Glycerophospholipid species in mouse CH12 B lymphoma cells

Lipids were extracted from cultured CH12 mouse B lymphoma cells with normal TFG (Trk-fused gene), a protein that promotes autophagy flux. The extracts were infused directly into a tandem mass spectrometer to measure phosphatidylcholine (PC), phosphatidylethanolamine (PE), phosphatidylinositol (PI), phosphatidylserine (PS), phosphatidylglycerol (PG) and phosphatidic acid (PA). Each class was detected with its own class-specific scan, and species are named by total fatty acyl carbons and double bonds.

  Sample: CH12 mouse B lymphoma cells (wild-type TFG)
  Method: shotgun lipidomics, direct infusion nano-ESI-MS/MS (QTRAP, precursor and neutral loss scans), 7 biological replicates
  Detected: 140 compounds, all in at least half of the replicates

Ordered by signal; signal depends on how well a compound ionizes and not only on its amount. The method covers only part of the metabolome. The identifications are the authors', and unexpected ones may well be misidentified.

rank	metabolite
1	PC 34:1
2	PC 32:1
3	PC 32:0
4	PC 36:2
5	PC 34:2
6	PC 30:0
7	PC 36:1
8	PC 36:3
9	PC 36:4
10	PC 38:5
11	PC 38:6
12	PC 38:4
13	PC 32:2
14	PC 34:3
15	PC 38:2
16	PC 38:3
17	PI 38:4
18	PC 40:6
19	PC 36:5
20	PC 40:7
21	PE 36:2
22	PE 34:1
23	PE 38:4
24	PI 38:5
25	PC 40:5
26	PE 38:5
27	PG 34:1
28	PI 36:2
29	PC 34:0
30	PE 40:6
31	PC 38:7
32	PC 40:8
33	PS 36:1
34	PC 36:0
35	PE 34:2
36	PE 40:5
37	PE 36:1
38	PS 40:6
39	PE 36:4
40	PI 38:3
41	PC 40:9
42	PS 40:5
43	PE 40:7
44	PC 40:4
45	PC 34:4
46	PC 36:6
47	PE 32:1
48	PI 36:4
49	PE 38:6
50	PI 34:1
51	PI 36:1
52	PE 36:3
53	PI 36:3
54	PE 38:3
55	PS 38:4
56	PC 32:3
57	PC 40:3
58	PI 34:2
59	PE 38:0
60	PS 38:3
61	PE 40:4
62	PE 36:5
63	PE 36:0
64	PI 40:5
65	PI 38:6
66	PE 32:0
67	PI 36:5
68	PS 40:4
69	PG 36:2
70	PI 40:6
71	PI 38:2
72	PE 38:2
73	PE 38:1
74	PE 38:7
75	PG 36:1
76	PA 34:1
77	PG 34:2
78	PE 32:2
79	PA 32:0
80	PE 34:3
81	PS 40:7
82	PG 36:3
83	PI 32:1
84	PG 32:0
85	PG 32:1
86	PG 36:4
87	PI 40:4
88	PS 38:1
89	PA 32:1
90	PA 36:2
91	PS 38:2
92	PE 40:8
93	PI 40:7
94	PG 38:4
95	PE 36:6
96	PE 34:0
97	PS 40:2
98	PE 40:9
99	PA 34:2
100	PA 36:1
101	PG 38:5
102	PE 40:3
103	PS 40:1
104	PE 34:4
105	PA 38:4
106	PG 38:3
107	PG 34:3
108	PI 34:3
109	PS 40:3
110	PG 36:5
111	PI 32:2
112	PI 40:3
113	PG 32:2
114	PA 38:5
115	PA 38:3
116	PA 36:3
117	PA 36:4
118	PI 40:8
119	PG 38:2
120	PA 34:0
121	PG 38:6
122	PA 30:1
123	PA 32:2
124	PA 40:5
125	PA 40:8
126	PI 38:7
127	PA 40:6
128	PA 38:2
129	PG 40:6
130	PA 36:5
131	PG 40:5
132	PE 32:3
133	PA 40:7
134	PA 38:6
135	PA 40:4
136	PI 34:4
137	PA 34:3
138	PG 34:4
139	PG 40:7
140	PA 30:2

PC species with 30 to 36 carbons and zero to two double bonds, led by PC 34:1, have the strongest signals. Within PE and PI, arachidonate-type species such as PE 38:4 and PI 38:4 are prominent.